# Oryza sativa Os04g0689000, Peroxidase

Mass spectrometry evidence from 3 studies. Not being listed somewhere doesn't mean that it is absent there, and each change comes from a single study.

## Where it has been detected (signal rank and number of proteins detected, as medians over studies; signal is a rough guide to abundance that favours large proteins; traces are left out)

• seedling: rank 1300 of 4200 (1 study)
• leaf: rank 2500 of 7700 (2 studies, 380 to 4600)
• seed: rank 3400 of 6000 (1 study)

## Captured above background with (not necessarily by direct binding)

• pull-down from GPX1-overexpressing line vs wild type, in pull-downs from native extracts of 2-week-old rice seedlings: 3.5× (n=3)

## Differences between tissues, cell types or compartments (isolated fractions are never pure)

• seed vs leaf, in Oryza sativa: 13× lower (n=3)